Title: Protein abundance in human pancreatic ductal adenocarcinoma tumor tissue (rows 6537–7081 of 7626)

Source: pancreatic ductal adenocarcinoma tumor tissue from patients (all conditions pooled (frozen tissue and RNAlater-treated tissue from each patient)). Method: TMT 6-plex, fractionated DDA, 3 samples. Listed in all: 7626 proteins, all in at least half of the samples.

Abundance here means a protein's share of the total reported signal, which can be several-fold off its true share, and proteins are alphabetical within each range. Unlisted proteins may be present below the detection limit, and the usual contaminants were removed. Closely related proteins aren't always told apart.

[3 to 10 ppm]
Symbol	Protein
ABHD17B	Alpha/beta hydrolase domain-containing protein 17B
ACOX2	Peroxisomal acyl-coenzyme A oxidase 2
ADSS1	Adenylosuccinate synthetase isozyme 1
AFF4	AF4/FMR2 family member 4
AGAP1	Arf-GAP with GTPase, ANK repeat and PH domain-containing protein 1
AKAP1	A-kinase anchor protein 1, mitochondrial
AKAP11	A-kinase anchor protein 11
ALG14	UDP-N-acetylglucosamine transferase subunit ALG14
ALKBH6	Probable RNA/DNA demethylase ALKBH6
ANO8	Anoctamin-8
ANXA8L1/ANXA8	Annexin A8-like protein 1
AOC1	Diamine oxidase [copper-containing]
AP4S1	AP-4 complex subunit sigma-1
ARAP2	Arf-GAP with Rho-GAP domain, ANK repeat and PH domain-containing protein 2
ARHGEF5	Rho guanine nucleotide exchange factor 5
ARL4C	ADP-ribosylation factor-like protein 4C
ASAP3	Arf-GAP with SH3 domain, ANK repeat and PH domain-containing protein 3
ATP7A	Copper-transporting ATPase 1
BANP	Protein BANP
BET1L	BET1-like protein
BLOC1S2	Biogenesis of lysosome-related organelles complex 1 subunit 2
BNIP3L	BCL2/adenovirus E1B 19 kDa protein-interacting protein 3-like
C8orf33	UPF0488 protein C8orf33
C9orf72	Guanine nucleotide exchange factor C9orf72
CARD8	Caspase recruitment domain-containing protein 8
CARD9	Caspase recruitment domain-containing protein 9
CASTOR2	Cytosolic arginine sensor for mTORC1 subunit 2
CCDC141	Coiled-coil domain-containing protein 141
CCR1	C-C chemokine receptor type 1
CD6	T-cell differentiation antigen CD6
CDC42EP3	Cdc42 effector protein 3
CDH13	Cadherin-13
CEP250	Centrosome-associated protein CEP250
CEP57	Centrosomal protein of 57 kDa
CHCHD10	Coiled-coil-helix-coiled-coil-helix domain-containing protein 10, mitochondrial
CLEC2B	C-type lectin domain family 2 member B
CMIP	C-Maf-inducing protein
CMTM7	CKLF-like MARVEL transmembrane domain-containing protein 7
COX11	Cytochrome c oxidase assembly protein COX11, mitochondrial
CRACR2A	EF-hand calcium-binding domain-containing protein 4B
CRADD	Death domain-containing protein CRADD
CRISP3	Cysteine-rich secretory protein 3
CRYBB1	Beta-crystallin B1
CXCL16	C-X-C motif chemokine 16
CYTH3	Cytohesin-3
DAPP1	Dual adapter for phosphotyrosine and 3-phosphotyrosine and 3-phosphoinositide
DCAF11	DDB1- and CUL4-associated factor 11
DCAF13	DDB1- and CUL4-associated factor 13
DCDC2	Doublecortin domain-containing protein 2
DCHS1	Protocadherin-16
DDX19B	ATP-dependent RNA helicase DDX19B
DDX3Y	ATP-dependent RNA helicase DDX3Y
DHRS13	Dehydrogenase/reductase SDR family member 13
DICER1	Endoribonuclease Dicer
DIPK1A	Divergent protein kinase domain 1A
DNASE1L1	Deoxyribonuclease-1-like 1
DNMBP	Dynamin-binding protein
DTNBP1	Dysbindin
EXOSC2	Exosome complex component RRP4
EYA3	Protein phosphatase EYA3
FBH1	F-box DNA helicase 1
FBXL18	F-box/LRR-repeat protein 18
FCGR2C	Low affinity immunoglobulin gamma Fc region receptor II-c
FCHSD1	F-BAR and double SH3 domains protein 1
FCN2	Ficolin-2
FNBP4	Formin-binding protein 4
FUOM	Fucose mutarotase
FYN	Tyrosine-protein kinase Fyn
FZD7	Frizzled-7
GAN	Gigaxonin
GAS2L1	GAS2-like protein 1
GATB	Glutamyl-tRNA(Gln) amidotransferase subunit B, mitochondrial
GATC	Glutamyl-tRNA(Gln) amidotransferase subunit C, mitochondrial
GCHFR	GTP cyclohydrolase 1 feedback regulatory protein
GFAP	Glial fibrillary acidic protein
GHRL	Appetite-regulating hormone
GJA1	Gap junction alpha-1 protein
GLE1	mRNA export factor GLE1
GNG4	Guanine nucleotide-binding protein G(I)/G(S)/G(O) subunit gamma-4
GNL2	Nucleolar GTP-binding protein 2
GNL3L	Guanine nucleotide-binding protein-like 3-like protein
GNPTAB	N-acetylglucosamine-1-phosphotransferase subunits alpha/beta
GOLGA7	Golgin subfamily A member 7
GPATCH1	G patch domain-containing protein 1
GRK3	G protein-coupled receptor kinase 3
GTF2H4	General transcription factor IIH subunit 4
GZMK	Granzyme K
HDAC10	Polyamine deacetylase HDAC10
HEG1	Protein HEG homolog 1
HERC1	Probable E3 ubiquitin-protein ligase HERC1
HIRA	Protein HIRA
HOMER3	Homer protein homolog 3
HPR	Haptoglobin-related protein
IDNK	Probable gluconokinase
IFNAR1	Interferon alpha/beta receptor 1
IFT52	Intraflagellar transport protein 52 homolog
IGHV2-26	Immunoglobulin heavy variable 2-26
IGHV3-15	Immunoglobulin heavy variable 3-15
INTS15	Integrator complex subunit 15
IREB2	Iron-responsive element-binding protein 2
ITPRIPL2	Inositol 1,4,5-trisphosphate receptor-interacting protein-like 2
IVNS1ABP	Influenza virus NS1A-binding protein
KIF1B	Kinesin-like protein KIF1B
KSR1	Kinase suppressor of Ras 1
LETMD1	LETM1 domain-containing protein 1
LIG4	DNA ligase 4
LRSAM1	E3 ubiquitin-protein ligase LRSAM1
LYRM4	LYR motif-containing protein 4
MAP3K10	Mitogen-activated protein kinase kinase kinase 10
MAP7D3	MAP7 domain-containing protein 3
MAPKAP1	Target of rapamycin complex 2 subunit MAPKAP1
MARS2	Methionine--tRNA ligase, mitochondrial
MCC	Colorectal mutant cancer protein
MCOLN1	Mucolipin-1
MED20	Mediator of RNA polymerase II transcription subunit 20
MED23	Mediator of RNA polymerase II transcription subunit 23
MED30	Mediator of RNA polymerase II transcription subunit 30
METTL17	Ribosome assembly protein METTL17, mitochondrial
MEX3A	RNA-binding protein MEX3A
MFHAS1	Malignant fibrous histiocytoma-amplified sequence 1
MFSD1	Lysosomal dipeptide transporter MFSD1
MIER1	Mesoderm induction early response protein 1
MLH1	DNA mismatch repair protein Mlh1
MOCS1	Molybdenum cofactor biosynthesis protein 1
MPEG1	Macrophage-expressed gene 1 protein
MR1	Major histocompatibility complex class I-related protein 1
MRAS	Ras-related protein M-Ras
MRGPRF	Mas-related G-protein coupled receptor member F
MRPS14	Small ribosomal subunit protein uS14m
MTERF3	Transcription termination factor 3, mitochondrial
MTNAP1	Mitochondrial nucleoid-associated protein 1
NAA35	N-alpha-acetyltransferase 35, NatC auxiliary subunit
NDUFC2/NDUFC2-KCTD14	NADH dehydrogenase [ubiquinone] 1 subunit C2
NECAP1	Adaptin ear-binding coat-associated protein 1
NEK6	Serine/threonine-protein kinase Nek6
NEPRO	Nucleolus and neural progenitor protein
NFASC	Neurofascin
NFATC2IP	NFATC2-interacting protein
NKRF	NF-kappa-B-repressing factor
NLRC4	NLR family CARD domain-containing protein 4
NOL8	Nucleolar protein 8
NSL1	Kinetochore-associated protein NSL1 homolog
NSRP1	Nuclear speckle splicing regulatory protein 1
NT5DC3	5'-nucleotidase domain-containing protein 3
ODF2	Outer dense fiber protein 2
PALM3	Paralemmin-3
PDGFRL	Platelet-derived growth factor receptor-like protein
PECR	Peroxisomal trans-2-enoyl-CoA reductase
PET100	Protein PET100 homolog, mitochondrial
PEX6	Peroxisomal ATPase PEX6
PFKFB3	6-phosphofructo-2-kinase/fructose-2,6-bisphosphatase 3
PHYH	Phytanoyl-CoA dioxygenase, peroxisomal
PIK3IP1	Phosphoinositide-3-kinase-interacting protein 1
PKP1	Plakophilin-1
PLA2G12A	Group XIIA secretory phospholipase A2
PLCXD3	PI-PLC X domain-containing protein 3
PLD2	Phospholipase D2
POLD3	DNA polymerase delta subunit 3
POLG2	DNA polymerase subunit gamma-2
POP4	Ribonuclease P protein subunit p29
PRIM2	DNA primase large subunit
PRKCE	Protein kinase C epsilon type
PRKD1	Serine/threonine-protein kinase D1
PROC	Vitamin K-dependent protein C
PRRX1	Paired mesoderm homeobox protein 1
PTDSS2	Phosphatidylserine synthase 2
PUM2	Pumilio homolog 2
PVR	Poliovirus receptor
RAB30	Ras-related protein Rab-30
RAB39B	Ras-related protein Rab-39B
RAPGEF2	Rap guanine nucleotide exchange factor 2
RBFA	Putative ribosome-binding factor A, mitochondrial
REG4	Regenerating islet-derived protein 4
RETREG2	Reticulophagy regulator 2
RNF114	E3 ubiquitin-protein ligase RNF114
RNF126	E3 ubiquitin-protein ligase RNF126
RPRD1A	Regulation of nuclear pre-mRNA domain-containing protein 1A
RTN3	Reticulon-3
RWDD2A	RWD domain-containing protein 2A
RYBP	RING1 and YY1-binding protein
SEC14L2	SEC14-like protein 2
SELENOT	Thioredoxin reductase-like selenoprotein T
SEMA3B	Semaphorin-3B
SENP7	Sentrin-specific protease 7
SERINC3	Serine incorporator 3
SERINC5	Serine incorporator 5
SH3BP5L	SH3 domain-binding protein 5-like
SHKBP1	SH3KBP1-binding protein 1
SIGLEC9	Sialic acid-binding Ig-like lectin 9
SKAP1	Src kinase-associated phosphoprotein 1
SLC35A2	UDP-galactose translocator
SLC41A3	Solute carrier family 41 member 3
SLC4A7	Sodium bicarbonate cotransporter 3
SLC8A1	Sodium/calcium exchanger 1
SMCR8	Guanine nucleotide exchange protein SMCR8
SMG6	Telomerase-binding protein EST1A
SMPD1	Sphingomyelin phosphodiesterase
SMPD3	Sphingomyelin phosphodiesterase 3
SNIP1	Smad nuclear-interacting protein 1
SPPL2B	Signal peptide peptidase-like 2B
SRXN1	Sulfiredoxin-1
STAMBPL1	AMSH-like protease
STK11	Serine/threonine-protein kinase STK11
STXBP4	Syntaxin-binding protein 4
SUPT3H	Transcription initiation protein SPT3 homolog
SYF2	Pre-mRNA-splicing factor SYF2
SYTL2	Synaptotagmin-like protein 2
TANK	TRAF family member-associated NF-kappa-B activator
TAOK2	Serine/threonine-protein kinase TAO2
TARBP2	RISC-loading complex subunit TARBP2
TDRD3	Tudor domain-containing protein 3
TENM4	Teneurin-4
TFB1M	Dimethyladenosine transferase 1, mitochondrial
TIMM21	Mitochondrial import inner membrane translocase subunit Tim21
TLE1/TLE4	Transducin-like enhancer protein 1
TMEM106B	Transmembrane protein 106B
TMEM168	Transmembrane protein 168
TMEM185B/TMEM185A	Transmembrane protein 185B
TMEM259	Membralin
TMEM260	Protein O-mannosyl-transferase TMEM260
TMEM70	Transmembrane protein 70, mitochondrial
TMEM94	Transmembrane protein 94
TMPRSS4	Transmembrane protease serine 4
TNFAIP3	Tumor necrosis factor alpha-induced protein 3
TNFAIP6	Tumor necrosis factor-inducible gene 6 protein
TOMM7	Mitochondrial import receptor subunit TOM7 homolog
TRAF3	TNF receptor-associated factor 3
TRPC4AP	Short transient receptor potential channel 4-associated protein
TTC9	Tetratricopeptide repeat protein 9A
TUBGCP4	Gamma-tubulin complex component 4
TWSG1	Twisted gastrulation protein homolog 1
UBAP2	Ubiquitin-associated protein 2
UBP1	Upstream-binding protein 1
UHRF2	E3 ubiquitin-protein ligase UHRF2
ULK3	Serine/threonine-protein kinase ULK3
URB2	Unhealthy ribosome biogenesis protein 2 homolog
USF1	Upstream stimulatory factor 1
UTP18	U3 small nucleolar RNA-associated protein 18 homolog
WDR19	WD repeat-containing protein 19
WDR74	WD repeat-containing protein 74
WWP2	NEDD4-like E3 ubiquitin-protein ligase WWP2
ZCCHC17	Zinc finger CCHC domain-containing protein 17
ZDHHC6	Palmitoyltransferase ZDHHC6
ZNRF2	E3 ubiquitin-protein ligase ZNRF2

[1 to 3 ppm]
Gene	Protein
ACOT8	Acyl-coenzyme A thioesterase 8
ADAM28	Disintegrin and metalloproteinase domain-containing protein 28
ADAMTSL1	ADAMTS-like protein 1
ADAP1	Arf-GAP with dual PH domain-containing protein 1
ADGRL2	Adhesion G protein-coupled receptor L2
AGFG2	Arf-GAP domain and FG repeat-containing protein 2
AGTPBP1	Cytosolic carboxypeptidase 1
ALKBH4	Alpha-ketoglutarate-dependent dioxygenase alkB homolog 4
AMOTL1	Angiomotin-like protein 1
ANAPC16	Anaphase-promoting complex subunit 16
AP5S1	AP-5 complex subunit sigma-1
APOBEC2	C->U-editing enzyme APOBEC-2
APOBEC3F	DNA dC->dU-editing enzyme APOBEC-3F
AQP1	Aquaporin-1
ARFGEF3	Brefeldin A-inhibited guanine nucleotide-exchange protein 3
ASAP2	Arf-GAP with SH3 domain, ANK repeat and PH domain-containing protein 2
ASPA	Aspartoacylase
ATG101	Autophagy-related protein 101
ATR	Serine/threonine-protein kinase ATR
B4GAT1	Beta-1,4-glucuronyltransferase 1
BCL7A	B-cell CLL/lymphoma 7 protein family member A
BCL9L	B-cell CLL/lymphoma 9-like protein
BHLHE41/BHLHE40	Class E basic helix-loop-helix protein 41
BICD1	Protein bicaudal D homolog 1
BLNK	B-cell linker protein
BRAF	Serine/threonine-protein kinase B-raf
BUD13	BUD13 homolog
CAMK4	Calcium/calmodulin-dependent protein kinase type IV
CAND2	Cullin-associated NEDD8-dissociated protein 2
CARD11	Caspase recruitment domain-containing protein 11
CBX4	E3 SUMO-protein ligase CBX4
CCDC127	Coiled-coil domain-containing protein 127
CCDC137	Coiled-coil domain-containing protein 137
CCDC8	Coiled-coil domain-containing protein 8
CCDC97	Coiled-coil domain-containing protein 97
CCL21	C-C motif chemokine 21
CCN5	CCN family member 5
CD2	T-cell surface antigen CD2
CDH2	Cadherin-2
CDH3	Cadherin-3
CDYL	Chromodomain Y-like protein
CETN3	Centrin-3
CFC1/CFC1B	Cryptic protein
CFDP1	Craniofacial development protein 1
CHD1	Chromodomain-helicase-DNA-binding protein 1
CIC	Protein capicua homolog
CLEC14A	C-type lectin domain family 14 member A
CLEC5A	C-type lectin domain family 5 member A
CLP1	Polyribonucleotide 5'-hydroxyl-kinase Clp1
CNOT4	CCR4-NOT transcription complex subunit 4
CNST	Consortin
COA4	Cytochrome c oxidase assembly factor 4 homolog, mitochondrial
COCH	Cochlin
COP1	E3 ubiquitin-protein ligase COP1
COQ8B	Atypical kinase COQ8B, mitochondrial
CPLX2	Complexin-2
CRLF1	Cytokine receptor-like factor 1
CSF1R	Macrophage colony-stimulating factor 1 receptor
CTDSP1	Carboxy-terminal domain RNA polymerase II polypeptide A small phosphatase 1
CXCL17	C-X-C motif chemokine 17
CYP4F3/CYP4F2/CYP4F12/…	Cytochrome P450 4F3
D2HGDH	D-2-hydroxyglutarate dehydrogenase, mitochondrial
DDX20	Probable ATP-dependent RNA helicase DDX20
DDX49	Probable ATP-dependent RNA helicase DDX49
DENND11	DENN domain-containing protein 11
DENND1A	DENN domain-containing protein 1A
DENND1C	DENN domain-containing protein 1C
DESI1	Desumoylating isopeptidase 1
DHX35	Probable ATP-dependent RNA helicase DHX35
DPH5	Diphthine methyl ester synthase
DRAM2	DNA damage-regulated autophagy modulator protein 2
DROSHA	Ribonuclease 3
DSE	Dermatan-sulfate epimerase
DTNB	Dystrobrevin beta
DUS3L	tRNA-dihydrouridine(47) synthase [NAD(P)(+)]-like
DUSP12	Dual specificity protein phosphatase 12
DVL3	Segment polarity protein dishevelled homolog DVL-3
ELF3	ETS-related transcription factor Elf-3
ENGASE	Cytosolic endo-beta-N-acetylglucosaminidase
ENTPD4	Ectonucleoside triphosphate diphosphohydrolase 4
EPHB4	Ephrin type-B receptor 4
ERCC5	DNA excision repair protein ERCC-5
ESRP2	Epithelial splicing regulatory protein 2
EVI5L	EVI5-like protein
FAM83E	Protein FAM83E
FBXO17	F-box only protein 17
FBXO30	F-box only protein 30
FEZ2	Fasciculation and elongation protein zeta-2
FUT3/FUT5/FUT6	3-galactosyl-N-acetylglucosaminide 4-alpha-L-fucosyltransferase FUT3
GCNT1	Beta-1,3-galactosyl-O-glycosyl-glycoprotein beta-1,6-N-acetylglucosaminyltransferase
GDF15	Growth/differentiation factor 15
GDPD3	Lysophospholipase D GDPD3
GDPGP1	GDP-D-glucose phosphorylase 1
GFOD2	Glucose-fructose oxidoreductase domain-containing protein 2
GFRA1	GDNF family receptor alpha-1
GPALPP1	GPALPP motifs-containing protein 1
GPSM3	G-protein-signaling modulator 3
GPT2	Alanine aminotransferase 2
GTF2A1	Transcription initiation factor IIA subunit 1
GTF2E2	Transcription initiation factor IIE subunit beta
GTF2H1	General transcription factor IIH subunit 1
GTF2H3	General transcription factor IIH subunit 3
GTPBP10	GTP-binding protein 10
GYPA	Glycophorin-A
GZMM	Granzyme M
HACL1	2-hydroxyacyl-CoA lyase 1
HAUS1	HAUS augmin-like complex subunit 1
HECA	Headcase protein homolog
HECTD4	Probable E3 ubiquitin-protein ligase HECTD4
HIF1AN	Hypoxia-inducible factor 1-alpha inhibitor
HSF1	Heat shock factor protein 1
IFI44	Interferon-induced protein 44
IFT172	Intraflagellar transport protein 172 homolog
IFT74	Intraflagellar transport protein 74 homolog
IGHV1-2/IGHV1-18	Immunoglobulin heavy variable 1-2
IKZF1/IKZF3/IKZF2	DNA-binding protein Ikaros
IL1R1	Interleukin-1 receptor type 1
INO80C	INO80 complex subunit C
INTS12	Integrator complex subunit 12
INTS9	Integrator complex subunit 9
ITFG2	KICSTOR complex protein ITFG2
JAK2	Tyrosine-protein kinase JAK2
KANK3	KN motif and ankyrin repeat domain-containing protein 3
KAT5	Histone acetyltransferase KAT5
KCTD18	BTB/POZ domain-containing protein KCTD18
KIAA0319L	Dyslexia-associated protein KIAA0319-like protein
KIAA0930	Uncharacterized protein KIAA0930
KPNA2	Importin subunit alpha-1
KRIT1	Krev interaction trapped protein 1
LAGE3	EKC/KEOPS complex subunit LAGE3
LENG8	Leukocyte receptor cluster member 8
LENG9	Leukocyte receptor cluster member 9
LFNG	Beta-1,3-N-acetylglucosaminyltransferase lunatic fringe
LPAR1	Lysophosphatidic acid receptor 1
LRP10	Low-density lipoprotein receptor-related protein 10
LRWD1	Leucine-rich repeat and WD repeat-containing protein 1
LYST	Lysosomal-trafficking regulator
MAFG	Transcription factor MafG
MANEA	Glycoprotein endo-alpha-1,2-mannosidase
MAP4K2	Mitogen-activated protein kinase kinase kinase kinase 2
MCF2L	Guanine nucleotide exchange factor DBS
MCFD2	Multiple coagulation factor deficiency protein 2
MCL1	Induced myeloid leukemia cell differentiation protein Mcl-1
MED10	Mediator of RNA polymerase II transcription subunit 10
MED25	Mediator of RNA polymerase II transcription subunit 25
MED27	Mediator of RNA polymerase II transcription subunit 27
METTL14	N(6)-adenosine-methyltransferase non-catalytic subunit METTL14
MFSD12	Major facilitator superfamily domain-containing protein 12
MFSD6	Major facilitator superfamily domain-containing protein 6
MGAT4B	Alpha-1,3-mannosyl-glycoprotein 4-beta-N-acetylglucosaminyltransferase B
MKNK1	MAP kinase-interacting serine/threonine-protein kinase 1
MLPH	Melanophilin
MMRN1	Multimerin-1
MRPL30	Large ribosomal subunit protein uL30m
MRPL34	Large ribosomal subunit protein bL34m
MRPL53	Large ribosomal subunit protein mL53
MRPS12	Small ribosomal subunit protein uS12m
MRPS24	Small ribosomal subunit protein uS3m
MRPS25	Small ribosomal subunit protein mS25
MST1R	Macrophage-stimulating protein receptor
MSTO1	Protein misato homolog 1
MTHFR	Methylenetetrahydrofolate reductase (NADPH)
MTHFSD	Methenyltetrahydrofolate synthase domain-containing protein
MTIF3	Translation initiation factor IF-3, mitochondrial
MYO7B	Unconventional myosin-VIIb
NAALAD2	N-acetylated-alpha-linked acidic dipeptidase 2
NAALADL2	Inactive N-acetylated-alpha-linked acidic dipeptidase-like protein 2
NEBL	Nebulette
NECTIN4	Nectin-4
NLE1	Notchless protein homolog 1
NMRK1	Nicotinamide riboside kinase 1
NOL3	Nucleolar protein 3
NOP53	Ribosome biogenesis protein NOP53
NOSTRIN	Nostrin
NPDC1	Neural proliferation differentiation and control protein 1
NPRL2	GATOR1 complex protein NPRL2
NPRL3	GATOR1 complex protein NPRL3
NRIP2	Nuclear receptor-interacting protein 2
NTHL1	Endonuclease III-like protein 1
NUDCD2	NudC domain-containing protein 2
OXLD1	Oxidoreductase-like domain-containing protein 1
PAIP2B	Polyadenylate-binding protein-interacting protein 2B
PALS1	Protein PALS1
PATJ	InaD-like protein
PCDH7	Protocadherin-7
PCDHGB5/PCDHGB1/PCDHGB2/…	Protocadherin gamma-B5
PDGFRA	Platelet-derived growth factor receptor alpha
PGGHG	Protein-glucosylgalactosylhydroxylysine glucosidase
PHF8	Histone lysine demethylase PHF8
PHKA1	Phosphorylase b kinase regulatory subunit alpha, skeletal muscle isoform
PI4K2B	Phosphatidylinositol 4-kinase type 2-beta
PIH1D1	PIH1 domain-containing protein 1
PISD	Phosphatidylserine decarboxylase proenzyme, mitochondrial
PLEKHA3	Pleckstrin homology domain-containing family A member 3
PMF1	Polyamine-modulated factor 1
POLR3D	DNA-directed RNA polymerase III subunit RPC4
PPFIBP2	Liprin-beta-2
PPP2R2D	Serine/threonine-protein phosphatase 2A 55 kDa regulatory subunit B delta isoform
PPP2R5B	Serine/threonine-protein phosphatase 2A 56 kDa regulatory subunit beta isoform
PRKD3	Serine/threonine-protein kinase D3
PRNP	Major prion protein
PRR5L	Proline-rich protein 5-like
PRRC2B	Protein PRRC2B
PTAR1	Protein prenyltransferase alpha subunit repeat-containing protein 1
PTPRCAP	Protein tyrosine phosphatase receptor type C-associated protein
PTPRS	Receptor-type tyrosine-protein phosphatase S
PYGM	Glycogen phosphorylase, muscle form
Q6ZSR9	Uncharacterized protein FLJ45252
RAB20	Ras-related protein Rab-20
RAB29	Ras-related protein Rab-7L1
RAB3IP	Rab-3A-interacting protein
RAB7B	Ras-related protein Rab-7b
RABL2A/RABL2B	Rab-like protein 2A
RAP1GAP	Rap1 GTPase-activating protein 1
RASL12	Ras-like protein family member 12
RASSF4	Ras association domain-containing protein 4
RBKS	Ribokinase
RBMS3	RNA-binding motif, single-stranded-interacting protein 3
RELL1	RELT-like protein 1
RFK	Riboflavin kinase
RNF121/RNF175	E3 ubiquitin ligase RNF121
ROGDI	Protein rogdi homolog
RPP25	Ribonuclease P protein subunit p25
RPS19BP1	Active regulator of SIRT1
RREB1	Ras-responsive element-binding protein 1
RSRC2	Arginine/serine-rich coiled-coil protein 2
RTN4IP1	NAD(P)H oxidoreductase RTN4IP1, mitochondrial
SAP130	Histone deacetylase complex subunit SAP130
SCAI	Protein SCAI
SELENOO	Protein adenylyltransferase SelO, mitochondrial
SGPP1	Sphingosine-1-phosphate phosphatase 1
SGTB	Small glutamine-rich tetratricopeptide repeat-containing protein beta
SH2B1	SH2B adapter protein 1
SHARPIN	Sharpin
SHBG	Sex hormone-binding globulin
SIGLEC10	Sialic acid-binding Ig-like lectin 10
SIGLEC7	Sialic acid-binding Ig-like lectin 7
SLC25A14/SLC25A30	Brain mitochondrial carrier protein 1
SLC30A6	Zinc transporter 6
SLC35E1	Solute carrier family 35 member E1
SLC38A2	Sodium-coupled neutral amino acid symporter 2
SLC7A1	High affinity cationic amino acid transporter 1
SMC2	Structural maintenance of chromosomes protein 2
SMC5	Structural maintenance of chromosomes protein 5
SMYD2	N-lysine methyltransferase SMYD2
SNUPN	Snurportin-1
SNX24	Sorting nexin-24
SPP2	Secreted phosphoprotein 24
SS18	Protein SSXT
ST3GAL1	CMP-N-acetylneuraminate-beta-galactosamide-alpha-2,3-sialyltransferase 1
ST6GAL1	Beta-galactoside alpha-2,6-sialyltransferase 1
STAB2	Stabilin-2
STK16	Serine/threonine-protein kinase 16
SYT1	Synaptotagmin-1
SYTL4	Synaptotagmin-like protein 4
TCF20	Transcription factor 20
TEAD3	Transcriptional enhancer factor TEF-5
TECPR2	Tectonin beta-propeller repeat-containing protein 2
TENM3	Teneurin-3
TGFBR2	TGF-beta receptor type-2
THEM4	Acyl-coenzyme A thioesterase THEM4
TIMM22	Mitochondrial import inner membrane translocase subunit Tim22
TJP3	Tight junction protein ZO-3
TLCD4	TLC domain-containing protein 4
TLK2	Serine/threonine-protein kinase tousled-like 2
TLR5	Toll-like receptor 5
TMCC1	Transmembrane and coiled-coil domains protein 1
TMED8	Protein TMED8
TMEM102	Transmembrane protein 102
TMEM163	Transmembrane protein 163
TMEM223	Transmembrane protein 223
TMEM41A	Transmembrane protein 41A
TMEM53	Transmembrane protein 53
TNFRSF6B	Tumor necrosis factor receptor superfamily member 6B
TRAPPC13	Trafficking protein particle complex subunit 13
TRIM24	Transcription intermediary factor 1-alpha
TSPYL5	Testis-specific Y-encoded-like protein 5
TTC39A	Tetratricopeptide repeat protein 39A
TUFT1	Tuftelin
TXNDC9	Thioredoxin domain-containing protein 9
UBL3	Ubiquitin-like protein 3
UGT2B15/UGT2B17/UGT2B10/…	UDP-glucuronosyltransferase 2B15
UIMC1	BRCA1-A complex subunit RAP80
URM1	Ubiquitin-related modifier 1
USF2	Upstream stimulatory factor 2
USP22/USP27X	Ubiquitin carboxyl-terminal hydrolase 22
USP32	Ubiquitin carboxyl-terminal hydrolase 32
USP33	Ubiquitin carboxyl-terminal hydrolase 33
VAMP4	Vesicle-associated membrane protein 4
WFDC2	WAP four-disulfide core domain protein 2
WNK2	Serine/threonine-protein kinase WNK2
WNT2	Protein Wnt-2
WNT4	Protein Wnt-4
XDH	Xanthine dehydrogenase/oxidase
YIF1B	Protein YIF1B
ZFP36L1	mRNA decay activator protein ZFP36L1
ZNF24	Zinc finger protein 24
ZNF318	Zinc finger protein 318
ZNF800	Zinc finger protein 800
ZNHIT2	Zinc finger HIT domain-containing protein 2
ZSCAN18	Zinc finger and SCAN domain-containing protein 18